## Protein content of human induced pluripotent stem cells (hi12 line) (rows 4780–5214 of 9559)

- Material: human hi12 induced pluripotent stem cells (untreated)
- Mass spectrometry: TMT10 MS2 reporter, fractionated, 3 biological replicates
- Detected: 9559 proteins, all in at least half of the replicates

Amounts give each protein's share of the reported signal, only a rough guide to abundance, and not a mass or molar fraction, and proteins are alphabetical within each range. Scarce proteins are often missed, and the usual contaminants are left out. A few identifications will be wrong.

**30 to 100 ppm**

| symbol | description |
| --- | --- |
| ABCC5 | ATP-binding cassette sub-family C member 5 |
| ACADS | Short-chain specific acyl-CoA dehydrogenase, mitochondrial |
| ACOT11 | Acyl-coenzyme A thioesterase 11 |
| ACSL1 | Long-chain-fatty-acid--CoA ligase 1 |
| ACTR6 | Actin-related protein 6 |
| ACYP1 | Acylphosphatase-1 |
| AEBP1 | Adipocyte enhancer-binding protein 1 |
| AFAP1L2 | Actin filament-associated protein 1-like 2 |
| AFG1L | AFG1-like ATPase |
| AGMAT | Guanidino acid hydrolase, mitochondrial |
| AGPAT1 | 1-acyl-sn-glycerol-3-phosphate acyltransferase alpha |
| AGPAT5 | 1-acyl-sn-glycerol-3-phosphate acyltransferase epsilon |
| AKR1C3 | Aldo-keto reductase family 1 member C3 |
| ALAD | Delta-aminolevulinic acid dehydratase |
| AMDHD2 | N-acetylglucosamine-6-phosphate deacetylase |
| AMMECR1L | AMMECR1-like protein |
| APOOL | MICOS complex subunit MIC27 |
| ARHGAP11A | Rho GTPase-activating protein 11A |
| ARHGAP42 | Rho GTPase-activating protein 42 |
| ARHGEF10L | Rho guanine nucleotide exchange factor 10-like protein |
| ARL6IP4 | ADP-ribosylation factor-like protein 6-interacting protein 4 |
| ARL6IP5 | PRA1 family protein 3 |
| ARPP19 | cAMP-regulated phosphoprotein 19 |
| ASAP1 | Arf-GAP with SH3 domain, ANK repeat and PH domain-containing protein 1 |
| ATF7 | Cyclic AMP-dependent transcription factor ATF-7 |
| ATG2A | Autophagy-related protein 2 homolog A |
| ATG9A | Autophagy-related protein 9A |
| ATP11A | Phospholipid-transporting ATPase IH |
| ATP5IF1 | ATPase inhibitor, mitochondrial |
| ATP5MG | ATP synthase F(0) complex subunit g, mitochondrial |
| ATP5MK | ATP synthase F(0) complex subunit k, mitochondrial |
| BAZ2B | Bromodomain adjacent to zinc finger domain protein 2B |
| BBX | HMG box transcription factor BBX |
| BCAS3 | BCAS3 microtubule associated cell migration factor |
| BCL9 | B-cell CLL/lymphoma 9 protein |
| BLTP3A | Bridge-like lipid transfer protein family member 3A |
| BNIP2 | BCL2/adenovirus E1B 19 kDa protein-interacting protein 2 |
| BOD1 | Biorientation of chromosomes in cell division protein 1 |
| BPNT2 | Golgi-resident adenosine 3',5'-bisphosphate 3'-phosphatase |
| BRCC3 | Lys-63-specific deubiquitinase BRCC36 |
| BUD23 | 18S rRNA (guanine-N(7))-methyltransferase |
| C12orf57 | Protein C10 |
| C18orf21 | UPF0711 protein C18orf21 |
| C18orf32 | UPF0729 protein C18orf32 |
| C19orf47 | Uncharacterized protein C19orf47 |
| C1GALT1C1 | C1GALT1-specific chaperone 1 |
| C7orf25 | UPF0415 protein C7orf25 |
| C8orf33 | UPF0488 protein C8orf33 |
| CALCOCO2 | Calcium-binding and coiled-coil domain-containing protein 2 |
| CAMKK2 | Calcium/calmodulin-dependent protein kinase kinase 2 |
| CAPN6 | Calpain-6 |
| CARD11 | Caspase recruitment domain-containing protein 11 |
| CASKIN2 | Caskin-2 |
| CASP8AP2 | CASP8-associated protein 2 |
| CASTOR2 | Cytosolic arginine sensor for mTORC1 subunit 2 |
| CBFB | Core-binding factor subunit beta |
| CCDC138 | Coiled-coil domain-containing protein 138 |
| CCNT2 | Cyclin-T2 |
| CD40 | Tumor necrosis factor receptor superfamily member 5 |
| CD47 | Leukocyte surface antigen CD47 |
| CDC25C | M-phase inducer phosphatase 3 |
| CDC45 | Cell division control protein 45 homolog |
| CDCA5 | Sororin |
| CDK2 | Cyclin-dependent kinase 2 |
| CDS2 | Phosphatidate cytidylyltransferase 2 |
| CENPU | Centromere protein U |
| CEP250 | Centrosome-associated protein CEP250 |
| CHCHD4 | Mitochondrial intermembrane space import and assembly protein 40 |
| CHKA | Choline kinase alpha |
| CHMP3 | Charged multivesicular body protein 3 |
| CHSY1 | Chondroitin sulfate synthase 1 |
| CHURC1-FNTB | Protein farnesyltransferase subunit beta |
| CIR1 | Corepressor interacting with RBPJ 1 |
| CISD2 | CDGSH iron-sulfur domain-containing protein 2 |
| CLTB | Clathrin light chain B |
| CMBL | Carboxymethylenebutenolidase homolog |
| CMPK1 | UMP-CMP kinase |
| CNKSR2 | Connector enhancer of kinase suppressor of Ras 2 |
| CNMD | Leukocyte cell-derived chemotaxin 1 |
| CNOT11 | CCR4-NOT transcription complex subunit 11 |
| COA1 | Cytochrome c oxidase assembly factor 1 homolog |
| COL11A1 | Collagen alpha-1(XI) chain |
| COL26A1 | Collagen alpha-1(XXVI) chain |
| COL4A2 | Collagen alpha-2(IV) chain |
| COL6A3 | Collagen alpha-3(VI) chain |
| COMMD10 | COMM domain-containing protein 10 |
| COMMD4 | COMM domain-containing protein 4 |
| COP1 | E3 ubiquitin-protein ligase COP1 |
| COQ9 | Ubiquinone biosynthesis protein COQ9, mitochondrial |
| COX5B | Cytochrome c oxidase subunit 5B, mitochondrial |
| CPAP | Centrosomal P4.1-associated protein |
| CRELD2 | Protein disulfide isomerase CRELD2 |
| CRLF3 | Cytokine receptor-like factor 3 |
| CRYBG3 | Very large A-kinase anchor protein |
| CTDSPL2 | CTD small phosphatase-like protein 2 |
| CTNNAL1 | Alpha-catulin |
| CTSB | Cathepsin B |
| CYB5A | Cytochrome b5 |
| DCBLD2 | Discoidin, CUB and LCCL domain-containing protein 2 |
| DECR2 | Peroxisomal 2,4-dienoyl-CoA reductase [(3E)-enoyl-CoA-producing] |
| DEF6 | Differentially expressed in FDCP 6 homolog |
| DEPDC1B | DEP domain-containing protein 1B |
| DGCR8 | Microprocessor complex subunit DGCR8 |
| DGUOK | Deoxyguanosine kinase, mitochondrial |
| DHRS1 | Dehydrogenase/reductase SDR family member 1 |
| DNAJC17 | DnaJ homolog subfamily C member 17 |
| DPH1 | 2-(3-amino-3-carboxypropyl)histidine synthase subunit 1 |
| DR1 | Protein Dr1 |
| DUSP23 | Dual specificity protein phosphatase 23 |
| ECSIT | Evolutionarily conserved signaling intermediate in Toll pathway, mitochondrial |
| EGFL7 | Epidermal growth factor-like protein 7 |
| EMB | Embigin |
| EML2 | Echinoderm microtubule-associated protein-like 2 |
| EPHX2 | Bifunctional epoxide hydrolase 2 |
| EPS8L1 | Epidermal growth factor receptor kinase substrate 8-like protein 1 |
| ERCC5 | DNA excision repair protein ERCC-5 |
| ETHE1 | Persulfide dioxygenase ETHE1, mitochondrial |
| EXOC6 | Exocyst complex component 6 |
| F8A1 | 40-kDa huntingtin-associated protein |
| FAM135A | Protein FAM135A |
| FAM20B | Glycosaminoglycan xylosylkinase |
| FAM3A | Protein FAM3A |
| FAM83G | Protein FAM83G |
| FASTKD1 | FAST kinase domain-containing protein 1, mitochondrial |
| FBLN2 | Fibulin-2 |
| FBXO3 | F-box only protein 3 |
| FBXO38 | F-box only protein 38 |
| FGFR1OP2 | FGFR1 oncogene partner 2 |
| FOXK1 | Forkhead box protein K1 |
| FRMD8 | FERM domain-containing protein 8 |
| FST | Follistatin |
| FUT8 | Alpha-(1,6)-fucosyltransferase |
| G2E3 | G2/M phase-specific E3 ubiquitin-protein ligase |
| GAB2 | GRB2-associated-binding protein 2 |
| GABARAPL2 | Gamma-aminobutyric acid receptor-associated protein-like 2 |
| GADD45GIP1 | Large ribosomal subunit protein mL64 |
| GALM | Galactose mutarotase |
| GARRE1 | Granule associated Rac and RHOG effector protein 1 |
| GFER | FAD-linked sulfhydryl oxidase ALR |
| GLRX | Glutaredoxin-1 |
| GLTP | Glycolipid transfer protein |
| GMEB2 | Glucocorticoid modulatory element-binding protein 2 |
| GMNN | Geminin |
| GNAI1 | Guanine nucleotide-binding protein G(i) subunit alpha-1 |
| GNB2 | Guanine nucleotide-binding protein G(I)/G(S)/G(T) subunit beta-2 |
| GOLGA1 | Golgin subfamily A member 1 |
| GOLGA7 | Golgin subfamily A member 7 |
| GOLM2 | Protein GOLM2 |
| GPAT4 | Glycerol-3-phosphate acyltransferase 4 |
| GPC2 | Glypican-2 |
| GPC6 | Glypican-6 |
| GPD1L | Glycerol-3-phosphate dehydrogenase 1-like protein |
| GPR107 | Protein GPR107 |
| GPR89B/GPR89A | Golgi pH regulator B |
| GPS2 | G protein pathway suppressor 2 |
| GPSM1 | G-protein-signaling modulator 1 |
| GRK6 | G protein-coupled receptor kinase 6 |
| GRN | Progranulin |
| GRPEL2 | GrpE protein homolog 2, mitochondrial |
| GSTK1 | Glutathione S-transferase kappa 1 |
| GSTT2B/GSTT2 | Glutathione S-transferase theta-2B |
| HACD2 | Very-long-chain (3R)-3-hydroxyacyl-CoA dehydratase 2 |
| HAPLN1 | Hyaluronan and proteoglycan link protein 1 |
| HAX1 | HCLS1-associated protein X-1 |
| HDGFL3 | Hepatoma-derived growth factor-related protein 3 |
| HDHD2 | Haloacid dehalogenase-like hydrolase domain-containing protein 2 |
| HDHD3 | Haloacid dehalogenase-like hydrolase domain-containing protein 3 |
| HEPH | Hephaestin |
| HIC2 | Hypermethylated in cancer 2 protein |
| HMGN4 | High mobility group nucleosome-binding domain-containing protein 4 |
| HOMER3 | Homer protein homolog 3 |
| HPS6 | BLOC-2 complex member HPS6 |
| HS1BP3 | HCLS1-binding protein 3 |
| HS2ST1 | Heparan sulfate 2-O-sulfotransferase 1 |
| HUS1 | Checkpoint protein HUS1 |
| ING1 | Inhibitor of growth protein 1 |
| ING5 | Inhibitor of growth protein 5 |
| INPP5A | Inositol polyphosphate-5-phosphatase A |
| IP6K1 | Inositol hexakisphosphate kinase 1 |
| IREB2 | Iron-responsive element-binding protein 2 |
| ISCA2 | Iron-sulfur cluster assembly 2 homolog, mitochondrial |
| KAT2A | Histone acetyltransferase KAT2A |
| KCMF1 | E3 ubiquitin-protein ligase KCMF1 |
| KCTD9 | BTB/POZ domain-containing protein KCTD9 |
| KIAA0319L | Dyslexia-associated protein KIAA0319-like protein |
| KIAA0930 | Uncharacterized protein KIAA0930 |
| KIF21B | Kinesin-like protein KIF21B |
| KIF3C | Kinesin-like protein KIF3C |
| KIRREL1 | Kin of IRRE-like protein 1 |
| KIT | Mast/stem cell growth factor receptor Kit |
| KLHL9 | Kelch-like protein 9 |
| KPNA3 | Importin subunit alpha-4 |
| LAMTOR1 | Ragulator complex protein LAMTOR1 |
| LIMCH1 | LIM and calponin homology domains-containing protein 1 |
| LMO4 | LIM domain transcription factor LMO4 |
| LRCH3 | DISP complex protein LRCH3 |
| LRIG1 | Leucine-rich repeats and immunoglobulin-like domains protein 1 |
| LSM1 | U6 snRNA-associated Sm-like protein LSm1 |
| MAP1LC3B/MAP1LC3B2 | Microtubule-associated protein 1 light chain 3 beta |
| MAPK7 | Mitogen-activated protein kinase 7 |
| MAPK9 | Mitogen-activated protein kinase 9 |
| MAPKAP1 | Target of rapamycin complex 2 subunit MAPKAP1 |
| MAZ | Myc-associated zinc finger protein |
| MB21D2 | Nucleotidyltransferase MB21D2 |
| MBD4 | Methyl-CpG-binding domain protein 4 |
| MCCC1 | Methylcrotonoyl-CoA carboxylase subunit alpha, mitochondrial |
| MCM10 | Protein MCM10 homolog |
| MCRIP1 | Mapk-regulated corepressor-interacting protein 1 |
| MECR | Enoyl-[acyl-carrier-protein] reductase, mitochondrial |
| MED29 | Mediator of RNA polymerase II transcription subunit 29 |
| MED4 | Mediator of RNA polymerase II transcription subunit 4 |
| MEMO1 | Protein MEMO1 |
| METTL1 | tRNA (guanine-N(7)-)-methyltransferase |
| METTL17 | Ribosome assembly protein METTL17, mitochondrial |
| METTL18 | Histidine protein methyltransferase 1 homolog |
| MEX3C | RNA-binding E3 ubiquitin-protein ligase MEX3C |
| MFF | Mitochondrial fission factor |
| MFSD10 | Major facilitator superfamily domain-containing protein 10 |
| MGAT1 | Alpha-1,3-mannosyl-glycoprotein 2-beta-N-acetylglucosaminyltransferase |
| MICOS13 | MICOS complex subunit MIC13 |
| MID1IP1 | Mid1-interacting protein 1 |
| MLLT1 | Protein ENL |
| MLYCD | Malonyl-CoA decarboxylase, mitochondrial |
| MMP15 | Matrix metalloproteinase-15 |
| MMS22L | Protein MMS22-like |
| MNAT1 | CDK-activating kinase assembly factor MAT1 |
| MPP2 | MAGUK p55 subfamily member 2 |
| MPZL1 | Myelin protein zero-like protein 1 |
| MRPL16 | Large ribosomal subunit protein uL16m |
| MRPL40 | Large ribosomal subunit protein mL40 |
| MRPL41 | Large ribosomal subunit protein mL41 |
| MRPL48 | Large ribosomal subunit protein mL48 |
| MRPL49 | Large ribosomal subunit protein mL49 |
| MRPL51 | Large ribosomal subunit protein mL51 |
| MSI2 | RNA-binding protein Musashi homolog 2 |
| MT-ATP8 | ATP synthase F(0) complex subunit 8 |
| MT-CO2 | Cytochrome c oxidase subunit 2 |
| MTHFS | 5-formyltetrahydrofolate cyclo-ligase |
| MTRR | Methionine synthase reductase |
| MVK | Mevalonate kinase |
| MYO5B | Unconventional myosin-Vb |
| NAA20 | N-alpha-acetyltransferase 20 |
| NAA30 | N-alpha-acetyltransferase 30 |
| NADK | NAD kinase |
| NADSYN1 | Glutamine-dependent NAD(+) synthetase |
| NAPRT | Nicotinate phosphoribosyltransferase |
| NARF | Nuclear prelamin A recognition factor |
| NCEH1 | Neutral cholesterol ester hydrolase 1 |
| NCKIPSD | NCK-interacting protein with SH3 domain |
| NDUFA4 | Cytochrome c oxidase subunit NDUFA4 |
| NDUFB7 | NADH dehydrogenase [ubiquinone] 1 beta subcomplex subunit 7 |
| NDUFC2/NDUFC2-KCTD14 | NADH dehydrogenase [ubiquinone] 1 subunit C2 |
| NEK1 | Serine/threonine-protein kinase Nek1 |
| NEK3 | Serine/threonine-protein kinase Nek3 |
| NEO1 | Neogenin |
| NEU1 | Sialidase-1 |
| NF2 | Merlin |
| NFYC | Nuclear transcription factor Y subunit gamma |
| NHP2 | H/ACA ribonucleoprotein complex subunit 2 |
| NLRX1 | NLR family member X1 |
| NME1 | Nucleoside diphosphate kinase A |
| NOS1AP | Carboxyl-terminal PDZ ligand of neuronal nitric oxide synthase protein |
| NOTCH2 | Neurogenic locus notch homolog protein 2 |
| NPM3 | Nucleoplasmin-3 |
| NSMCE2 | E3 SUMO-protein ligase NSE2 |
| NSMCE4A | Non-structural maintenance of chromosomes element 4 homolog A |
| NSUN6 | tRNA (cytosine(72)-C(5))-methyltransferase NSUN6 |
| NT5C | 5'(3')-deoxyribonucleotidase, cytosolic type |
| NTAN1 | Protein N-terminal asparagine amidohydrolase |
| ODR4 | Protein odr-4 homolog |
| OLFML3 | Olfactomedin-like protein 3 |
| ORC1 | Origin recognition complex subunit 1 |
| PAN2 | PAN2-PAN3 deadenylation complex catalytic subunit PAN2 |
| PAXX | Protein PAXX |
| PCYOX1L | Prenylcysteine oxidase 1-like |
| PDF | Peptide deformylase, mitochondrial |
| PET100 | Protein PET100 homolog, mitochondrial |
| PEX6 | Peroxisomal ATPase PEX6 |
| PFKFB3 | 6-phosphofructo-2-kinase/fructose-2,6-bisphosphatase 3 |
| PHKA2 | Phosphorylase b kinase regulatory subunit alpha, liver isoform |
| PHKG2 | Phosphorylase b kinase gamma catalytic chain, liver/testis isoform |
| PHLDA1 | Pleckstrin homology-like domain family A member 1 |
| PHRF1 | PHD and RING finger domain-containing protein 1 |
| PICK1 | PRKCA-binding protein |
| PLEKHF2 | Pleckstrin homology domain-containing family F member 2 |
| PLEKHM2 | Pleckstrin homology domain-containing family M member 2 |
| PLGRKT | Plasminogen receptor (KT) |
| POLR1F | DNA-directed RNA polymerase I subunit RPA43 |
| POLR2H | DNA-directed RNA polymerases I, II, and III subunit RPABC3 |
| POMP | Proteasome maturation protein |
| PON2 | Serum paraoxonase/arylesterase 2 |
| POT1 | Protection of telomeres protein 1 |
| PRDM10 | PR domain zinc finger protein 10 |
| PRKCB | Protein kinase C beta type |
| PRPF40B | Pre-mRNA-processing factor 40 homolog B |
| PRUNE1 | Exopolyphosphatase PRUNE1 |
| QTRT1 | Queuine tRNA-ribosyltransferase catalytic subunit 1 |
| RAB2B | Ras-related protein Rab-2B |
| RAB8B | Ras-related protein Rab-8B |
| RALGAPA2 | Ral GTPase-activating protein subunit alpha-2 |
| RALGAPB | Ral GTPase-activating protein subunit beta |
| RANBP9 | Ran-binding protein 9 |
| RASGRF2 | Ras-specific guanine nucleotide-releasing factor 2 |
| RCN3 | Reticulocalbin-3 |
| REL | Proto-oncogene c-Rel |
| RENBP | N-acylglucosamine 2-epimerase |
| RETSAT | All-trans-retinol 13,14-reductase |
| REXO1 | RNA exonuclease 1 homolog |
| RFT1 | Man(5)GlcNAc(2)-PP-dolichol translocation protein RFT1 |
| RHBDF2 | Inactive rhomboid protein 2 |
| RLIG1 | RNA ligase 1 |
| RNF14 | E3 ubiquitin-protein ligase RNF14 |
| RNF220 | Ring finger protein 220 |
| RNF25 | E3 ubiquitin-protein ligase RNF25 |
| RNF5 | E3 ubiquitin-protein ligase RNF5 |
| RPS6KA3 | Ribosomal protein S6 kinase alpha-3 |
| RSRC1 | Serine/Arginine-related protein 53 |
| RTN1 | Reticulon-1 |
| SARAF | Store-operated calcium entry-associated regulatory factor |
| SCARB1 | Scavenger receptor class B member 1 |
| SDCBP | Syntenin-1 |
| SERF2 | Small EDRK-rich factor 2 |
| SERPINA3 | Alpha-1-antichymotrypsin |
| SERPINE2 | Glia-derived nexin |
| SERPINI1 | Neuroserpin |
| SGO1 | Shugoshin 1 |
| SH3BGR | SH3 domain-binding glutamic acid-rich protein |
| SHARPIN | Sharpin |
| SIK3 | Serine/threonine-protein kinase SIK3 |
| SIPA1 | Signal-induced proliferation-associated protein 1 |
| SIRT5 | NAD-dependent protein deacylase sirtuin-5, mitochondrial |
| SIX4 | Homeobox protein SIX4 |
| SKIL | Ski-like protein |
| SLC12A7 | Solute carrier family 12 member 7 |
| SLC20A2 | Sodium-dependent phosphate transporter 2 |
| SLC25A21 | Mitochondrial 2-oxodicarboxylate carrier |
| SLC27A2 | Long-chain fatty acid transport protein 2 |
| SLC29A1 | Equilibrative nucleoside transporter 1 |
| SLC30A1 | Proton-coupled zinc antiporter SLC30A1 |
| SLC38A10 | Solute carrier family 38 member 10 |
| SLC38A2 | Sodium-coupled neutral amino acid symporter 2 |
| SLC7A11 | Cystine/glutamate transporter |
| SLFN13 | Schlafen family member 13 |
| SMARCA2 | SWI/SNF-related matrix-associated actin-dependent regulator of chromatin subfamily A member 2 |
| SMC1B | Structural maintenance of chromosomes protein 1B |
| SNAP47 | Synaptosomal-associated protein 47 |
| SNX15 | Sorting nexin-15 |
| SNX33 | Sorting nexin-33 |
| SORBS3 | Vinexin |
| SPC24 | Kinetochore protein Spc24 |
| SPINDOC | Spindlin interactor and repressor of chromatin-binding protein |
| SQSTM1 | Sequestosome-1 |
| SREK1IP1 | Protein SREK1IP1 |
| SRGAP1 | SLIT-ROBO Rho GTPase-activating protein 1 |
| SRPX | Sushi repeat-containing protein SRPX |
| SSBP3 | Single-stranded DNA-binding protein 3 |
| SSNA1 | Microtubule nucleation factor SSNA1 |
| STK39 | STE20/SPS1-related proline-alanine-rich protein kinase |
| STON2 | Stonin-2 |
| STX17 | Syntaxin-17 |
| SUCO | SUN domain-containing ossification factor |
| SYPL1 | Synaptophysin-like protein 1 |
| TAB2 | TGF-beta-activated kinase 1 and MAP3K7-binding protein 2 |
| TADA3 | Transcriptional adapter 3 |
| TAF5L | TAF5-like RNA polymerase II p300/CBP-associated factor-associated factor 65 kDa subunit 5L |
| TAF7 | Transcription initiation factor TFIID subunit 7 |
| TBC1D22A | TBC1 domain family member 22A |
| TBC1D7 | TBC1 domain family member 7 |
| TBCEL | Tubulin-specific chaperone cofactor E-like protein |
| TBCK | TBC domain-containing protein kinase-like protein |
| TCF7L1 | Transcription factor 7-like 1 |
| TDRP | Testis development-related protein |
| TEAD3 | Transcriptional enhancer factor TEF-5 |
| TERF2 | Telomeric repeat-binding factor 2 |
| TERF2IP | Telomeric repeat-binding factor 2-interacting protein 1 |
| TEX2 | Testis-expressed protein 2 |
| TGM2 | Protein-glutamine gamma-glutamyltransferase 2 |
| THAP12 | 52 kDa repressor of the inhibitor of the protein kinase |
| TIAM1 | Rho guanine nucleotide exchange factor TIAM1 |
| TMCO1 | Calcium load-activated calcium channel |
| TMED3 | Transmembrane emp24 domain-containing protein 3 |
| TMED5 | Transmembrane emp24 domain-containing protein 5 |
| TMEFF1 | Tomoregulin-1 |
| TMEM165 | Putative divalent cation/proton antiporter TMEM165 |
| TMEM9 | Proton-transporting V-type ATPase complex assembly regulator TMEM9 |
| TOE1 | Target of EGR1 protein 1 |
| TOMM20 | Mitochondrial import receptor subunit TOM20 homolog |
| TP53RK | EKC/KEOPS complex subunit TP53RK |
| TPRG1L | Tumor protein p63-regulated gene 1-like protein |
| TRAF6 | TNF receptor-associated factor 6 |
| TRAPPC9 | Trafficking protein particle complex subunit 9 |
| TRIM13 | E3 ubiquitin-protein ligase TRIM13 |
| TRIM59-IFT80 | Tripartite motif-containing protein 59 |
| TRUB2 | Pseudouridylate synthase TRUB2, mitochondrial |
| TSEN54 | tRNA-splicing endonuclease subunit Sen54 |
| TSPAN6 | Tetraspanin-6 |
| TTC14 | Tetratricopeptide repeat protein 14 |
| TUBGCP6 | Gamma-tubulin complex component 6 |
| TYW3 | tRNA wybutosine-synthesizing protein 3 homolog |
| UAP1L1 | UDP-N-acetylhexosamine pyrophosphorylase-like protein 1 |
| UBAP1 | Ubiquitin-associated protein 1 |
| UBE2E1 | Ubiquitin-conjugating enzyme E2 E1 |
| UGT8 | 2-hydroxyacylsphingosine 1-beta-galactosyltransferase |
| UNC119 | Protein unc-119 homolog A |
| USP9Y | Ubiquitin carboxyl-terminal hydrolase 9Y |
| UTP23 | rRNA-processing protein UTP23 homolog |
| UXS1 | UDP-glucuronic acid decarboxylase 1 |
| VAMP3 | Vesicle-associated membrane protein 3 |
| VANGL2 | Vang-like protein 2 |
| VKORC1L1 | vitamin-K-epoxide reductase (warfarin-sensitive) |
| VMA21 | Vacuolar ATPase assembly integral membrane protein VMA21 |
| VPS25 | Vacuolar protein-sorting-associated protein 25 |
| VPS37A | Vacuolar protein sorting-associated protein 37A |
| WDR19 | WD repeat-containing protein 19 |
| WDR37 | WD repeat-containing protein 37 |
| WDR45B | WD repeat domain phosphoinositide-interacting protein 3 |
| WDR55 | WD repeat-containing protein 55 |
| WDR81 | WD repeat-containing protein 81 |
| XXYLT1 | Xyloside xylosyltransferase 1 |
| XYLT1 | Xylosyltransferase 1 |
| XYLT2 | Xylosyltransferase 2 |
| ZBTB8OS | Protein archease |
| ZC3H3 | Zinc finger CCCH domain-containing protein 3 |
| ZCCHC17 | Zinc finger CCHC domain-containing protein 17 |
| ZCRB1 | Zinc finger CCHC-type and RNA-binding motif-containing protein 1 |
| ZDHHC20 | Palmitoyltransferase ZDHHC20 |
| ZFAND1 | AN1-type zinc finger protein 1 |
| ZFYVE26 | Zinc finger FYVE domain-containing protein 26 |
| ZNF131 | Zinc finger protein 131 |
| ZNF431 | Zinc finger protein 431 |
| ZNF579 | Zinc finger protein 579 |
| ZNF8 | Zinc finger protein 8 |
| ZNHIT3 | Zinc finger HIT domain-containing protein 3 |
| ZNRD2 | Protein ZNRD2 |
| ZNRF2 | E3 ubiquitin-protein ligase ZNRF2 |